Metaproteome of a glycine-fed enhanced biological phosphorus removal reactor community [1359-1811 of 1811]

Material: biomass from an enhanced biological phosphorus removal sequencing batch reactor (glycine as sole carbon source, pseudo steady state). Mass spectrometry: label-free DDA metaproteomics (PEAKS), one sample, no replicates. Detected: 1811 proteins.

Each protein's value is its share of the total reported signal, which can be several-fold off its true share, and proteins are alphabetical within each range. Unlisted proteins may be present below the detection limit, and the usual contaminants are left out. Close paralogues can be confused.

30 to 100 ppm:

| Gene | Name |
| --- | --- |
| ack:C380_04155 | dihydropyrimidinase |
| acra:BSY15_712 |  |
| adn:Alide_0974 | peptide/nickel transport system substrate-binding protein |
| ajs:Ajs_0309 | F-type H+-transporting ATPase subunit epsilon |
| amon:H9L24_00680 | cytochrome c oxidase cbb3-type subunit II |
| amon:H9L24_02755 | O-acetylhomoserine (thiol)-lyase |
| amon:H9L24_06425 | aldehyde dehydrogenase |
| amon:H9L24_07095 | nitrogen regulatory protein P-II 1 |
| amon:H9L24_09025 | branched-chain amino acid transport system substrate-binding protein |
| amon:H9L24_11610 | twitching motility protein PilJ |
| amon:H9L24_12760 | large subunit ribosomal protein L14 |
| amon:H9L24_14520 | nitrogen regulatory protein P-II 2 |
| amon:H9L24_18830 | flagellin |
| amyc:CU254_34555 |  |
| app:CAP2UW1_1839 | pyruvate dehydrogenase E2 component (dihydrolipoamide acetyltransferase) |
| ars:ADJ73_02365 | methylmalonyl-CoA carboxyltransferase 5S subunit |
| ars:ADJ73_15285 | branched-chain amino acid aminotransferase |
| ater:MW290_19110 | isocitrate dehydrogenase |
| ater:MW290_19515 | pyruvate dehydrogenase E1 component |
| atu:Atu1948 | elongation factor Tu |
| aus:IPK37_00125 | phosphoribosyl isomerase A |
| aus:IPK37_01170 | 3-isopropylmalate/(R)-2-methylmalate dehydratase small subunit |
| aus:IPK37_01485 | isoamylase |
| aus:IPK37_01515 |  |
| aus:IPK37_02730 | chaperonin GroEL |
| aus:IPK37_04550 | maltose O-acetyltransferase |
| aus:IPK37_04595 |  |
| aus:IPK37_04645 |  |
| aus:IPK37_05280 | malonate-semialdehyde dehydrogenase (acetylating) / methylmalonate-semialdehyde dehydrogenase |
| aus:IPK37_06230 | citrate synthase |
| aus:IPK37_06565 | hydroxyacylglutathione hydrolase |
| aus:IPK37_07065 | thioredoxin 1 |
| aus:IPK37_07140 | 6-phosphogluconate dehydrogenase |
| aus:IPK37_07380 |  |
| aus:IPK37_08055 |  |
| aus:IPK37_08425 | D-alanyl-D-alanine carboxypeptidase |
| aus:IPK37_10005 | D-3-phosphoglycerate dehydrogenase / 2-oxoglutarate reductase |
| aus:IPK37_11310 | multiple sugar transport system ATP-binding protein |
| aus:IPK37_12115 | fatty-acyl-CoA synthase |
| aus:IPK37_12535 | glucose-1-phosphate adenylyltransferase |
| aus:IPK37_14405 | perosamine synthetase |
| aus:IPK37_15435 | ATP-dependent Clp protease, protease subunit |
| aus:IPK37_16750 | pyruvate dehydrogenase E1 component |
| aus:IPK37_18095 |  |
| aus:IPK37_18640 |  |
| azo:azo1147 | isocitrate dehydrogenase |
| bop:AXW83_08655 | DNA-directed RNA polymerase subunit beta' |
| bop:AXW83_10560 | cold shock protein |
| bop:AXW83_17730 | electron transfer flavoprotein alpha subunit |
| bop:AXW83_25125 | multiple sugar transport system substrate-binding protein |
| brf:E4M01_05715 |  |
| bsb:Bresu_0190 | chaperonin GroEL |
| buy:D8S85_07000 | glyceraldehyde 3-phosphate dehydrogenase |
| buy:D8S85_14865 | large subunit ribosomal protein L2 |
| cbaa:SRAA_0781 | isocitrate dehydrogenase |
| cbaf:JS518_06215 | elongation factor G |
| cheb:HH215_28310 |  |
| cjg:NCTC13459_01601 | large subunit ribosomal protein L17 |
| cmr:Cycma_4769 | uncharacterized protein |
| coy:HF329_14535 |  |
| cpi:Cpin_3756 | large repetitive protein |
| cth:Cthe_0349 | fructose-bisphosphate aldolase, class II |
| cthd:CDO33_15090 | glyceraldehyde 3-phosphate dehydrogenase |
| ctt:CtCNB1_0203 | nitrogen regulatory protein P-II 2 |
| ctt:CtCNB1_0337 | F-type H+-transporting ATPase subunit epsilon |
| ctt:CtCNB1_0643 | chaperonin GroEL |
| ctt:CtCNB1_1705 | O-acetylhomoserine (thiol)-lyase |
| ctt:CtCNB1_2278 | propionyl-CoA synthetase |
| ctt:CtCNB1_4719 |  |
| dac:Daci_3980 | pyruvate dehydrogenase E1 component |
| dac:Daci_5604 | S-adenosylmethionine synthetase |
| dac:Daci_5660 | chaperonin GroES |
| dco:SAMEA4475696_0068 | L-serine dehydratase |
| dco:SAMEA4475696_0104 |  |
| dco:SAMEA4475696_0553 |  |
| dco:SAMEA4475696_1746 | glucose-1-phosphate adenylyltransferase |
| dco:SAMEA4475696_1912 | ubiquinol-cytochrome c reductase iron-sulfur subunit |
| dco:SAMEA4475696_2039 | DNA-directed RNA polymerase subunit alpha |
| dco:SAMEA4475696_2052 | small subunit ribosomal protein S8 |
| dco:SAMEA4475696_2054 | large subunit ribosomal protein L5 |
| ddf:DEFDS_0829 | ferritin |
| dpy:BA022_02750 | peptidyl-prolyl cis-trans isomerase B (cyclophilin B) |
| dpy:BA022_04980 | propionyl-CoA synthetase |
| dpy:BA022_15120 | malonate-semialdehyde dehydrogenase (acetylating) / methylmalonate-semialdehyde dehydrogenase |
| dsu:Dsui_2304 | electron transfer flavoprotein alpha subunit |
| dys:G7050_07900 | succinate dehydrogenase / fumarate reductase, flavoprotein subunit |
| eol:Emtol_2765 | fructose-bisphosphate aldolase, class II |
| eol:Emtol_4121 | acetyl-CoA C-acetyltransferase |
| faa:HMPREF0389_00826 | adenylate kinase |
| fei:K9M53_10155 |  |
| fei:K9M53_15180 | deoxyhypusine synthase |
| gex:GETHOR_20980 | malate synthase |
| gmn:GMOLON4_1395 | urocanate reductase |
| hhy:Halhy_4166 | large subunit ribosomal protein L25 |
| hhy:Halhy_4768 | DNA-directed RNA polymerase subunit alpha |
| hhy:Halhy_4799 |  |
| hhy:Halhy_5160 |  |
| hyr:BSY239_1450 | isocitrate lyase |
| ica:Intca_0932 | enolase |
| ica:Intca_1271 |  |
| ica:Intca_1347 |  |
| ica:Intca_2028 | glutamine synthetase |
| ica:Intca_3637 | thioredoxin reductase (NADPH) |
| jte:ASJ30_03560 | 2-methylfumaryl-CoA hydratase |
| jte:ASJ30_04640 | dihydroxy-acid dehydratase |
| kia:G8A07_16100 | molecular chaperone HscA |
| lmoi:VV02_10485 |  |
| lmoi:VV02_19515 | glycine hydroxymethyltransferase |
| mama:GII36_00055 |  |
| mmk:MU9_474 | F-type H+/Na+-transporting ATPase subunit beta |
| nca:Noca_0143 | thioredoxin 1 |
| nhu:H0264_19605 |  |
| nia:A8C56_22845 |  |
| nso:NIASO_00380 | single-strand DNA-binding protein |
| nso:NIASO_11160 | elongation factor Tu |
| otr:OTERR_22560 | isocitrate dehydrogenase |
| otr:OTERR_24060 | succinyl-CoA synthetase alpha subunit |
| pae:PA4588 | glutamate dehydrogenase (NADP+) |
| pbt:ING2E5B_0217 | TonB-dependent starch-binding outer membrane protein SusC |
| pde:Pden_0762 | large subunit ribosomal protein L2 |
| pde:Pden_2875 |  |
| pde:Pden_4465 | glyceraldehyde 3-phosphate dehydrogenase |
| pdi:BDI_2647 |  |
| pet:PEIBARAKI_5838 |  |
| pgi:PG_0548 | pyruvate-ferredoxin/flavodoxin oxidoreductase |
| pjp:LAG73_04950 |  |
| pkt:AT984_11340 | isocitrate dehydrogenase |
| pkt:AT984_12660 | 2-oxoglutarate dehydrogenase E1 component |
| pkt:AT984_14960 | type IV pilus assembly protein PilQ |
| pol:Bpro_0485 | large subunit ribosomal protein L14 |
| pol:Bpro_2942 | isocitrate dehydrogenase |
| pol:Bpro_4826 | glyceraldehyde 3-phosphate dehydrogenase |
| ppn:Palpr_2460 | large subunit ribosomal protein L2 |
| psac:PSM36_0501 | TonB-dependent starch-binding outer membrane protein SusC |
| qau:KI612_06070 | malate synthase |
| ran:Riean_0576 | OmpA-OmpF porin, OOP family |
| rdp:RD2015_1393 | acetyl-CoA C-acetyltransferase |
| rge:RGE_23770 | acetoacetyl-CoA reductase |
| rgu:A4W93_14140 | isocitrate dehydrogenase |
| rgu:A4W93_16025 | propionyl-CoA synthetase |
| saal:L336_0021 | DNA-directed RNA polymerase subunit beta |
| saal:L336_0561 |  |
| saal:L336_0758 |  |
| satk:SA2016_0870 | putative spermidine/putrescine transport system substrate-binding protein |
| sbu:SpiBuddy_1013 | putative aldouronate transport system substrate-binding protein |
| scn:Solca_2263 | lipoyl-dependent peroxiredoxin |
| shz:shn_09465 | general L-amino acid transport system substrate-binding protein |
| simp:C6571_00050 | O-acetylhomoserine (thiol)-lyase |
| simp:C6571_11165 | phosphoribosylaminoimidazolecarboxamide formyltransferase / IMP cyclohydrolase |
| sml:Smlt1992 | molecular chaperone DnaK |
| sro:Sros_1890 | propionyl-CoA synthetase |
| teh:GKE56_04985 | glycine dehydrogenase |
| teh:GKE56_06780 | cell division protein FtsZ |
| teh:GKE56_08475 | F-type H+/Na+-transporting ATPase subunit alpha |
| teh:GKE56_12300 | cysteine synthase |
| teh:GKE56_12305 |  |
| tis:P3962_01920 | pyruvate, orthophosphate dikinase |
| tis:P3962_05165 | NADH-quinone oxidoreductase subunit F |
| ttz:FHG85_12865 | F-type H+/Na+-transporting ATPase subunit beta |
| xcc:XCC3068 | O-acetylhomoserine (thiol)-lyase |
| yim:J5M86_03820 | succinate dehydrogenase / fumarate reductase, flavoprotein subunit |
| yim:J5M86_06985 | glyceraldehyde 3-phosphate dehydrogenase |
| yim:J5M86_08600 | aconitate hydratase |
| yti:FNA67_08070 | multiple sugar transport system substrate-binding protein |
| yti:FNA67_11810 | glucose/mannose transport system substrate-binding protein |

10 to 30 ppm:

| Gene | Protein name |
| --- | --- |
| aav:Aave_4588 | glyceraldehyde 3-phosphate dehydrogenase |
| amon:H9L24_02220 | isocitrate lyase |
| amon:H9L24_05055 | propionyl-CoA synthetase |
| amon:H9L24_11625 | twitching motility two-component system response regulator PilG |
| amon:H9L24_12480 | 3-(methylthio)propanoyl-CoA dehydrogenase |
| amon:H9L24_20825 | basic membrane protein A and related proteins |
| apah:KB221_15285 | polyribonucleotide nucleotidyltransferase |
| app:CAP2UW1_2514 | pyruvate, orthophosphate dikinase |
| app:CAP2UW1_3487 | small subunit ribosomal protein S3 |
| ars:ADJ73_06470 | 3-oxoacyl-[acyl-carrier protein] reductase |
| ars:ADJ73_08130 | large subunit ribosomal protein L5 |
| ars:ADJ73_08280 |  |
| ars:ADJ73_15550 | glycogen phosphorylase |
| ars:ADJ73_15575 | phosphoglucomutase |
| atw:C0099_03515 | host factor-I protein |
| aus:IPK37_00265 | cell division protein FtsZ |
| aus:IPK37_00780 | elongation factor Ts |
| aus:IPK37_01040 |  |
| aus:IPK37_01110 | large subunit ribosomal protein L28 |
| aus:IPK37_02010 | UDP-2-acetamido-3-amino-2,3-dideoxy-glucuronate N-acetyltransferase |
| aus:IPK37_03070 | zinc transport system substrate-binding protein |
| aus:IPK37_03100 | ATP-dependent Clp protease ATP-binding subunit ClpC |
| aus:IPK37_03905 | dihydroxy-acid dehydratase |
| aus:IPK37_04740 | uncharacterized protein |
| aus:IPK37_07020 |  |
| aus:IPK37_08850 |  |
| aus:IPK37_09230 | multiple sugar transport system substrate-binding protein |
| aus:IPK37_10350 | deaminated glutathione amidase |
| aus:IPK37_10435 | thiaminase (transcriptional activator TenA) |
| aus:IPK37_11540 |  |
| aus:IPK37_11740 |  |
| aus:IPK37_12650 | gamma-glutamyltranspeptidase / glutathione hydrolase |
| aus:IPK37_13640 |  |
| aus:IPK37_14515 | adenosylhomocysteinase |
| aus:IPK37_14915 |  |
| aus:IPK37_15430 | trigger factor |
| aus:IPK37_18890 | glycerol kinase |
| aus:IPK37_19150 |  |
| aus:IPK37_19160 |  |
| auu:CJ184_001195 | beta-glucoside PTS system EIICBA component |
| avi:Avi_8162 | peptide/nickel transport system substrate-binding protein |
| bacc:BRDCF_p2184 | chaperonin GroEL |
| boa:Bovatus_00146 |  |
| bop:AXW83_05825 | general L-amino acid transport system substrate-binding protein |
| bop:AXW83_07145 | citrate synthase |
| bop:AXW83_08545 | small subunit ribosomal protein S8 |
| bop:AXW83_08630 | elongation factor G |
| bop:AXW83_08660 | DNA-directed RNA polymerase subunit beta |
| bop:AXW83_17305 | acetyl-CoA synthetase |
| bop:AXW83_19410 | polyribonucleotide nucleotidyltransferase |
| bop:AXW83_25105 | malonate-semialdehyde dehydrogenase (acetylating) / methylmalonate-semialdehyde dehydrogenase |
| bos:BSY19_2903 |  |
| bvc:CEP68_01600 |  |
| cagg:HYG79_05550 |  |
| cap:CLDAP_03680 | glyceraldehyde 3-phosphate dehydrogenase |
| cbaf:JS518_05475 | molecular chaperone DnaK |
| ccab:PFY12_15250 |  |
| chel:AL346_22030 | iron(III) transport system substrate-binding protein |
| chk:D4L85_21120 | NADH-quinone oxidoreductase subunit F |
| chrw:KA713_17545 | iron complex outermembrane recepter protein |
| cjg:NCTC13459_02513 |  |
| cnr:EB819_02785 | pyruvate, orthophosphate dikinase |
| cnr:EB819_11920 |  |
| cnr:EB819_12360 | phosphoenolpyruvate carboxykinase (ATP) |
| cpy:Cphy_2012 | ribose transport system substrate-binding protein |
| csup:MTP09_13990 |  |
| ctt:CtCNB1_1213 | putative tricarboxylic transport membrane protein |
| ctt:CtCNB1_1477 |  |
| ctt:CtCNB1_2132 | 2-oxoglutarate dehydrogenase E1 component |
| ctt:CtCNB1_3271 | glutamine synthetase |
| ctt:CtCNB1_3395 | citrate synthase |
| ctt:CtCNB1_4206 | 3-(methylthio)propanoyl-CoA dehydrogenase |
| dco:SAMEA4475696_0218 | citrate synthase |
| dco:SAMEA4475696_0221 | xylulose-5-phosphate/fructose-6-phosphate phosphoketolase |
| dco:SAMEA4475696_0231 | D-methionine transport system substrate-binding protein |
| dco:SAMEA4475696_0248 | glucose-6-phosphate 1-epimerase |
| dco:SAMEA4475696_0715 | (S)-2-hydroxyglutarate dehydrogenase |
| dco:SAMEA4475696_0954 | F-type H+/Na+-transporting ATPase subunit alpha |
| dco:SAMEA4475696_1668 |  |
| dco:SAMEA4475696_1839 | glutamine synthetase |
| dco:SAMEA4475696_2051 | large subunit ribosomal protein L6 |
| dco:SAMEA4475696_2068 | elongation factor Tu |
| dpy:BA022_12015 | 3-(methylthio)propanoyl-CoA dehydrogenase |
| dpy:BA022_17855 | twitching motility two-component system response regulator PilH |
| dsu:Dsui_3137 | host factor-I protein |
| dys:G7050_05045 | DNA-directed RNA polymerase subunit beta |
| dys:G7050_10965 |  |
| dys:G7050_14365 | TonB-dependent starch-binding outer membrane protein SusC |
| eao:BD94_0771 | molecular chaperone DnaK |
| eba:ebA1042 | glycine hydroxymethyltransferase |
| een:BBD30_08045 |  |
| efal:FH779_10810 |  |
| elm:ELI_1770 | anaerobic sulfite reductase subunit B |
| eva:EIB75_05610 | glyceraldehyde 3-phosphate dehydrogenase |
| faa:HMPREF0389_01733 | elongation factor Tu |
| faz:M0M57_13405 | methylmalonyl-CoA decarboxylase subunit alpha |
| fle:KI610_01710 | DNA-directed RNA polymerase subunit beta' |
| fle:KI610_11000 | enolase |
| fuv:JR347_08110 | 16S rRNA (cytosine1402-N4)-methyltransferase |
| hhy:Halhy_1511 | large subunit ribosomal protein L21 |
| hhy:Halhy_3330 |  |
| hhy:Halhy_4574 | DNA-directed RNA polymerase subunit beta |
| hhy:Halhy_4575 | DNA-directed RNA polymerase subunit beta' |
| hhy:Halhy_5756 |  |
| hhy:Halhy_6186 | molecular chaperone DnaK |
| hml:HmaOT1_10885 | elongation factor Tu |
| hpeg:EAO82_19010 | dihydroxy-acid dehydratase |
| ica:Intca_1211 | basic membrane protein A and related proteins |
| ica:Intca_1228 | acetyl-CoA/propionyl-CoA carboxylase, biotin carboxylase, biotin carboxyl carrier protein |
| ica:Intca_1927 | aconitate hydratase |
| ica:Intca_2220 | long-chain acyl-CoA synthetase |
| ica:Intca_2753 | large subunit ribosomal protein L2 |
| ica:Intca_2916 | multiple sugar transport system ATP-binding protein |
| ica:Intca_3388 | 4a-hydroxytetrahydrobiopterin dehydratase |
| idc:LRM40_15800 | iron complex outermembrane recepter protein |
| jte:ASJ30_11265 | 3-hydroxybutyryl-CoA dehydrogenase |
| kia:G8A07_08060 | 3-(methylthio)propionyl---CoA ligase |
| kia:G8A07_19370 | molecular chaperone DnaK |
| kib:RBB56_03890 | anaerobic nitric oxide reductase flavorubredoxin |
| lacs:H4075_19180 | phosphoenolpyruvate carboxykinase (GTP) |
| lch:Lcho_0126 | S-adenosylmethionine synthetase |
| lch:Lcho_3728 | formate dehydrogenase major subunit |
| lne:FZC33_23270 | aldehyde dehydrogenase |
| mant:BHD05_07085 |  |
| marr:BKP56_03180 |  |
| mcos:GM418_11285 |  |
| mela:C6568_06480 | branched-chain amino acid transport system substrate-binding protein |
| mes:Meso_4270 | glycine hydroxymethyltransferase |
| mgg:MPLG2_3794 | chaperonin GroEL |
| mmk:MU9_2337 | glyceraldehyde 3-phosphate dehydrogenase |
| mmk:MU9_2418 | pyruvate, water dikinase |
| mph:MLP_23880 | glycine dehydrogenase |
| mph:MLP_49950 | acetyl-CoA synthetase |
| nen:NCHU2750_26140 | (R,R)-butanediol dehydrogenase / meso-butanediol dehydrogenase / diacetyl reductase |
| nia:A8C56_09815 |  |
| nia:A8C56_13105 |  |
| nia:A8C56_13450 |  |
| niz:NNRS527_01340 |  |
| nko:Niako_0411 |  |
| nso:NIASO_11195 | DNA-directed RNA polymerase subunit beta' |
| nso:NIASO_11200 | DNA-directed RNA polymerase subunit beta |
| nso:NIASO_14320 |  |
| nso:NIASO_14685 |  |
| obj:EIO64_09585 | glutamate dehydrogenase (NADP+) |
| otr:OTERR_15910 | iron complex outermembrane recepter protein |
| otr:OTERR_29400 | propionyl-CoA carboxylase beta chain |
| papi:SG18_05105 |  |
| parh:I5S86_20670 | cytochrome c oxidase cbb3-type subunit II |
| parh:I5S86_20690 | cytochrome c oxidase cbb3-type subunit II |
| parh:I5S86_21790 | outer membrane protein, adhesin transport system |
| parh:I5S86_27760 |  |
| pbo:PACID_25930 | large subunit ribosomal protein L7/L12 |
| pde:Pden_0541 | pyruvate, orthophosphate dikinase |
| pde:Pden_0756 | elongation factor Tu |
| pgin:FRZ67_08300 | TonB-dependent starch-binding outer membrane protein SusC |
| phw:G7075_16880 | myo-inositol-1-phosphate synthase |
| pkt:AT984_08690 | alkaline phosphatase D |
| plg:NCTC10937_02570 | NADH-dependent peroxiredoxin subunit C |
| pmuc:ING2E5A_0914 |  |
| pmuc:ING2E5A_2716 | enolase |
| pol:Bpro_0325 | F-type H+/Na+-transporting ATPase subunit alpha |
| pol:Bpro_0938 | formate dehydrogenase iron-sulfur subunit |
| pol:Bpro_2140 | acetyl-CoA C-acetyltransferase |
| pol:Bpro_3602 | succinate dehydrogenase / fumarate reductase, flavoprotein subunit |
| pol:Bpro_3603 | succinate dehydrogenase / fumarate reductase, iron-sulfur subunit |
| ppc:HMPREF9154_0592 | enolase |
| ppc:HMPREF9154_1322 | succinate dehydrogenase / fumarate reductase, flavoprotein subunit |
| ppn:Palpr_0470 | TonB-dependent starch-binding outer membrane protein SusC |
| ppn:Palpr_1047 | enolase |
| ppn:Palpr_1726 | DNA-directed RNA polymerase subunit beta' |
| ppn:Palpr_1826 | TonB-dependent starch-binding outer membrane protein SusC |
| ppn:Palpr_2112 | phosphoenolpyruvate carboxykinase (ATP) |
| ppn:Palpr_2981 | succinate dehydrogenase / fumarate reductase, flavoprotein subunit |
| proj:KDN43_09260 |  |
| prv:G7070_15165 | thioredoxin-dependent peroxiredoxin |
| psac:PSM36_0870 | ketol-acid reductoisomerase |
| psac:PSM36_1104 | TonB-dependent starch-binding outer membrane protein SusC |
| psu:Psesu_2946 | long-chain fatty acid transport protein |
| pvac:HC248_02948 |  |
| qau:KI612_01650 | small subunit ribosomal protein S3 |
| rdp:RD2015_1739 | flagellin |
| rfr:Rfer_2792 | nitrate reductase / nitrite oxidoreductase, alpha subunit |
| rfr:Rfer_3163 | basic membrane protein A and related proteins |
| rgu:A4W93_05930 | glutamate/aspartate transport system substrate-binding protein |
| saal:L336_0011 | elongation factor G |
| saal:L336_0350 | molecular chaperone DnaK |
| saal:L336_0619 |  |
| saal:L336_0900 | F-type H+/Na+-transporting ATPase subunit beta |
| sbe:RAAC3_TM7C01G0322 |  |
| sbe:RAAC3_TM7C01G0499 |  |
| shg:Sph21_0929 | TonB-dependent starch-binding outer membrane protein SusC |
| shz:shn_03625 | chaperonin GroEL |
| shz:shn_08640 | citrate synthase |
| shz:shn_15130 | glyceraldehyde 3-phosphate dehydrogenase |
| shz:shn_15455 | dihydroxy-acid dehydratase |
| shz:shn_20770 | molecular chaperone DnaK |
| simp:C6571_12565 | succinate dehydrogenase / fumarate reductase, flavoprotein subunit |
| sme:SMc01946 | branched-chain amino acid transport system substrate-binding protein |
| sml:Smlt2245 | aconitate hydratase 2 / 2-methylisocitrate dehydratase |
| sml:Smlt4214 | chaperonin GroEL |
| sper:EW093_11505 | glutamate dehydrogenase (NADP+) |
| sphn:BV902_03925 |  |
| sro:Sros_7624 |  |
| teh:GKE56_02020 | isoamylase |
| tfl:RPIT_14345 | pyruvate, orthophosphate dikinase |
| tmz:Tmz1t_3109 | catechol 2,3-dioxygenase |
| vap:Vapar_5058 | large subunit ribosomal protein L5 |
| vei:Veis_1303 | peptide/nickel transport system substrate-binding protein |
| xyk:GT347_14425 | elongation factor Tu |
| yim:J5M86_03245 | methylmalonyl-CoA mutase |
| yim:J5M86_04985 |  |
| yti:FNA67_04330 | multiple sugar transport system substrate-binding protein |
| yti:FNA67_21210 | molecular chaperone DnaK |
| zsp:MQE36_09790 |  |

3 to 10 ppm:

| Gene | Protein name |
| --- | --- |
| aav:Aave_1151 | aconitate hydratase |
| aav:Aave_3084 | branched-chain amino acid transport system substrate-binding protein |
| ajs:Ajs_3119 | branched-chain amino acid transport system substrate-binding protein |
| alx:LVQ62_05665 | ATP-dependent Clp protease ATP-binding subunit ClpB |
| amon:H9L24_08940 | glutamate dehydrogenase (NADP+) |
| ars:ADJ73_01250 | 2,3-bisphosphoglycerate-dependent phosphoglycerate mutase |
| ars:ADJ73_05955 | p-hydroxybenzoate 3-monooxygenase |
| ars:ADJ73_09890 | dihydrolipoamide dehydrogenase |
| aus:IPK37_01475 | enoyl-CoA hydratase |
| aus:IPK37_06505 |  |
| aus:IPK37_08285 | nitrate reductase / nitrite oxidoreductase, beta subunit |
| aus:IPK37_12095 | putative endopeptidase |
| aus:IPK37_12630 | large subunit ribosomal protein L25 |
| bei:GCM100_25190 | adenosylhomocysteinase |
| bop:AXW83_19805 | molecular chaperone DnaK |
| bsb:Bresu_0384 | molecular chaperone DnaK |
| cale:FDN13_02300 | glutamate dehydrogenase (NADP+) |
| ccas:EIB73_01995 |  |
| chk:D4L85_23595 |  |
| coc:Coch_1022 |  |
| ctt:CtCNB1_2820 | superoxide dismutase, Fe-Mn family |
| dac:Daci_2441 | aconitate hydratase |
| dco:SAMEA4475696_0710 | IMP dehydrogenase |
| dco:SAMEA4475696_1741 |  |
| dni:HX89_06410 | aconitate hydratase |
| dpy:BA022_04165 | superoxide dismutase, Cu-Zn family |
| dys:G7050_02080 |  |
| dys:G7050_16120 | methylmalonyl-CoA mutase |
| eao:BD94_1921 | lipoyl-dependent peroxiredoxin |
| hhy:Halhy_1986 |  |
| hhy:Halhy_5799 | succinyl-CoA synthetase beta subunit |
| ica:Intca_1244 | propionyl-CoA carboxylase beta chain |
| ica:Intca_2477 | multifunctional 2-oxoglutarate metabolism enzyme |
| ica:Intca_2578 |  |
| kia:G8A07_13145 | propionyl-CoA carboxylase alpha chain |
| kia:G8A07_19645 | nucleoside-diphosphate kinase |
| mcos:GM418_09295 | malate dehydrogenase |
| melm:C7H73_07515 |  |
| mgg:MPLG2_2288 | cysteine synthase |
| mhap:JFY71_01320 |  |
| mhap:JFY71_02525 | ATP-dependent Clp protease ATP-binding subunit ClpB |
| mmar:MODMU_0936 |  |
| mpt:Mpe_A1049 |  |
| muz:H4N58_02745 |  |
| nso:NIASO_11570 | periplasmic protein TonB |
| pei:H9L10_10090 | DNA-directed RNA polymerase subunit beta |
| pkt:AT984_03255 | 3-hydroxyacyl-CoA dehydrogenase |
| pol:Bpro_2167 | propionyl-CoA carboxylase alpha chain |
| pol:Bpro_3126 | molecular chaperone DnaK |
| pol:Bpro_3598 | malate dehydrogenase |
| pol:Bpro_3904 | glutamate/aspartate transport system substrate-binding protein |
| pol:Bpro_4441 | DNA-directed RNA polymerase subunit beta' |
| psac:PSM36_1674 |  |
| qau:KI612_12030 | pyruvate, water dikinase |
| roi:N4261_05245 |  |
| shz:shn_09060 | glycine dehydrogenase |
| shz:shn_14380 | branched-chain amino acid transport system substrate-binding protein |
| teh:GKE56_13140 | single-strand DNA-binding protein |
| tis:P3962_02155 | oligopeptide transport system substrate-binding protein |
| vap:Vapar_1425 | citrate synthase |
| vei:Veis_0566 | flagellar hook protein FlgE |

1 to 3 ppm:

| Gene name | Protein name |
| --- | --- |
| amon:H9L24_02185 | catecholate siderophore receptor |
| aus:IPK37_18575 | isoamylase |
| dsu:Dsui_3248 | argininosuccinate synthase |
| eao:BD94_1843 | aconitate hydratase |
| lim:L103DPR2_01587 | aromatic-amino-acid transaminase |
| mgg:MPLG2_0152 | ATP-dependent Clp protease ATP-binding subunit ClpB |
| miu:ABE85_21030 | F-type H+/Na+-transporting ATPase subunit alpha |
| nso:NIASO_15085 | TonB-dependent starch-binding outer membrane protein SusC |
| pkt:AT984_11450 |  |
| pol:Bpro_3605 | citrate synthase |
| sno:Snov_4167 | catalase-peroxidase |

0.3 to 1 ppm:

| Symbol | Protein name |
| --- | --- |
| amon:H9L24_02650 |  |
| saal:L336_0326 | type IV pilus assembly protein PilM |